== Mus musculus Hdac7, Histone deacetylase 7 ==

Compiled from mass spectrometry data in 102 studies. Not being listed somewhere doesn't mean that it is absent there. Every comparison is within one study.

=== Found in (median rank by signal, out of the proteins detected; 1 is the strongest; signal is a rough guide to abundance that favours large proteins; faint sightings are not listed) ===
- mast cells	no. 350 of 6600 (1 study)
- thymus	no. 1600 of 7800 (3 studies, 900 to 2800)
- femur	no. 1400 of 6200 (1 study)
- activated CD4+ T cells	no. 1300 of 4600 (2 studies, 1200 to 1400)
- activated splenocytes	no. 1400 of 5000 (1 study)
- lymph node T cells	no. 1600 of 7000 (1 study)
- pelvis	no. 1800 of 6100 (1 study)
- Th2 cells	no. 1900 of 7200 (2 studies)
- forearm bone	no. 1800 of 6400 (1 study)
- naive CD4+ T cells	no. 1600 of 4500 (1 study)
- bone marrow inflammatory monocytes	no. 2000 of 6700 (1 study)
- adipose tissue	no. 2000 of 6500 (1 study)
- liver endothelial cells	no. 1600 of 4100 (1 study)
- cytotoxic T cells	no. 2100 of 6700 (4 studies, 1800 to 3100)
- lung adenocarcinoma cells	no. 2000 of 5500 (1 study)
- T cells	no. 2200 of 6800 (2 studies, 1600 to 2800)
- Th17 cells	no. 1800 of 4600 (2 studies, 1600 to 2100)
- Hepa 1-6 cells	no. 2600 of 7800 (1 study)
- CD8+ T cells	no. 2400 of 6700 (10 studies, middle half 2200 to 3000)
- CD4+ T cells	no. 2400 of 6600 (6 studies, 1800 to 3700)
- B cells	no. 2600 of 6800 (2 studies, 1600 to 3600)
- podocytes	no. 2800 of 7400 (1 study)
- activated T cells	no. 1600 of 2300 (1 study)
- pre-B cells	no. 1900 of 3100 (1 study)
- NIH-3T3 cells	no. 2700 of 5700 (5 studies, 990 to 4700)
- embryonic fibroblasts	no. 3000 of 6900 (11 studies, middle half 2800 to 3800)
- glomerulus	no. 2900 of 6200 (4 studies, 2500 to 5900)
- lung	no. 3300 of 7000 (9 studies, middle half 3200 to 3800)
- glomeruli	no. 3900 of 9700 (1 study)
- induced regulatory T cells	no. 2400 of 3800 (1 study)
- naive CD8+ T cells	no. 2700 of 4700 (2 studies, 2500 to 3000)
- preMegE bone marrow progenitors	no. 2600 of 4200 (1 study)
- bone marrow pro/pre-B cells	no. 2600 of 4200 (1 study)
- small cell lung cancer cells	no. 3200 of 5700 (1 study)
- MEF cells	no. 3000 of 5100 (1 study)
- kidney glomerulus	no. 4000 of 8800 (1 study)
- fibroblasts	no. 3500 of 6400 (2 studies, 3400 to 3600)
- spermatogonia	no. 3000 of 4600 (1 study)
- lung fibroblasts	no. 3700 of 7100 (1 study)
- colon	no. 4200 of 8800 (1 study)
- preCFU-E bone marrow progenitors	no. 3000 of 4400 (1 study)
- liver sinusoidal endothelial cells	no. 3700 of 6500 (1 study)
- activated B cells	no. 4300 of 7800 (2 studies, 3900 to 4700)
- mIMCD3 cells	no. 3600 of 5500 (1 study)
- spleen B cells	no. 3800 of 5900 (2 studies, 3400 to 4200)
- blood progenitor cells	no. 4500 of 8300 (1 study)
- tenocytes	no. 4000 of 6200 (1 study)
- skin fibroblasts	no. 3800 of 5400 (1 study)
- brain endothelial cells	no. 4700 of 7200 (1 study)
- C2C12 cells	no. 4900 of 7200 (1 study)
- hepatoma cells	no. 5800 of 8600 (1 study)

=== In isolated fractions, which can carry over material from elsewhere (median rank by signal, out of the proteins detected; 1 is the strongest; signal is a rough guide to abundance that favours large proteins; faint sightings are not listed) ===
- iKras PDAC cells, RNA-bound proteins (OOPS interface)	no. 580 of 2200 (1 study)
- gonadal white adipocytes, culture medium	no. 2000 of 6900 (1 study)

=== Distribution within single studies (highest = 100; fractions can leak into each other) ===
- thymus 100, spleen 2

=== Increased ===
- leukemia with heterozygous mutant IL7R vs control pro/pre-B cells — sorted CD45-intermediate B220-intermediate IgM-negative pro- and pre-B cell precursors from bone marrow of mice — 1.7-fold (n=3)
- Ant2 knockout vs wild type — CD8 T cells from spleen of mice — quantified only in Ant2 knockout (n=5)

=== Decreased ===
- LPS + IL-4 stimulation vs naive — primary B cells from mouse lymph nodes, activated in culture — 5.6-fold (n=3)
- activated vs naive — primary B cells from mouse lymph nodes — 1.8-fold (n=3)
- LPS and IL-4 (24 h) vs naive — CD19+ B cells sorted from lymph nodes of adult C57BL/6 mice — 3.6-fold (n=3)
- anti-CD40 (40 h) vs naive — B cells purified from lymph nodes of adult C57BL/6 mice — 1.7-fold (n=3)
- Compound 27 Elovl1 inhibitor (5 days) vs vehicle — cytoplasmic fraction of bone marrow cells from INR leukemic mice co-cultured with bone marrow endothelial cells — 1.5-fold (n=3)
- Compound 27 Elovl1 inhibitor (7 days) vs vehicle — membrane fraction of bone marrow cells from INR leukemic mice co-cultured with bone marrow endothelial cells — 2-fold (n=3)
- CD3/CD28 activation for 24 h vs non-stimulated, empty vector — primary CD4+ T cells from mice transduced with an empty vector — 1.9-fold (n=4)
- CD3/CD28 activation for 48 h vs non-stimulated, empty vector — primary CD4+ T cells from mice transduced with an empty vector — 2.9-fold (n=4)
- Dot1l knockout vs wild type — mouse CD8 T cells activated and expanded in culture for 8 days — 1.9-fold (n=4)
- Usp30 knockout vs wild type, both restimulated with anti-CD3 for 4.5 h plus cycloheximide — in vitro activated cytotoxic T lymphocytes from mouse, maintained in IL-2 — 1.6-fold (n=4)
- day 3 vs day 0 of reprogramming, CYLD-deficient — mouse embryonic fibroblasts and early iPSC colonies during reprogramming with Yamanaka factors — 2.5-fold (n=3)
- IgE, IL-4 and IL-33 vs untreated — cultured primary mouse mast cells — 1.8-fold (n=4)
- hypoxia vs normoxia, wild type — murine T cells — 1.8-fold (n=4)

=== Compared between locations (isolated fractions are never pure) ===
- lung vs liver, ZT7 — Mus musculus nuclear extract — quantified only in Lung ZT7 (n=3)
- lung vs liver, ZT10 — Mus musculus nuclear extract — 11-fold higher (n=3)
- TIS vs parental cell lysate — Mus musculus T-cell blasts — 2.5-fold higher (n=3)
- thymus vs spleen — Mus musculus — 48-fold higher (n=3)

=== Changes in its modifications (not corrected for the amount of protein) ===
- S178 phosphorylation (Q8C2B3): ruxolitinib and EPO vs EPO alone, wild-type JAK2 — mouse Ba/F3 pro-B cells expressing JAK2 — 1.5-fold higher (n=4)
- S178 phosphorylation (Q8C2B3): 32 °C vs 37 °C, both in 350 mOsm/l medium — quiescent primary lung fibroblasts from mice, grown to confluence in culture — 1.7-fold lower (n=2)
- S204 phosphorylation (Q8C2B3): 32 °C vs 37 °C, both in 350 mOsm/l medium — quiescent primary lung fibroblasts from mice, grown to confluence in culture — 1.5-fold lower (n=2)
- S204 phosphorylation (Q8C2B3): Fgfr2 lacking exon 18 overexpression vs GFP — mouse NMuMG mammary epithelial cells stably expressing the indicated construct — 1.8-fold lower (n=4)
- S398 phosphorylation (Q8C2B3): day 3 vs day 1 after plating, Erk1 R84H — mouse NIH3T3 cell clones stably expressing human Erk1 — 3-fold higher (n=3)
- S398 phosphorylation (Q8C2B3): day 3 vs day 1 after plating, Erk1 R84S — mouse NIH3T3 cell clones stably expressing human Erk1 — 2.8-fold higher (n=3)
- T176 phosphorylation (Q8C2B3): 32 °C vs 37 °C, both in 350 mOsm/l medium — quiescent primary lung fibroblasts from mice, grown to confluence in culture — 1.7-fold lower (n=2)